# WDR76 WD repeat-containing protein 76 in Chlorocebus sabaeus

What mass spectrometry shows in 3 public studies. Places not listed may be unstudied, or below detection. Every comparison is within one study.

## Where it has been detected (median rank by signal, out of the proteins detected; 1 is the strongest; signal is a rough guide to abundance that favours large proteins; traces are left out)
- COS-7 cells  rank 2400 of 7900 (1 study)
- Vero E6 cells (Chlorocebus sabaeus with Severe acute respiratory syndrome coronavirus 2)  rank 3000 of 5200 (2 studies, 2100 to 3800)
- Vero E6 cells  rank 3900 of 6100 (1 study)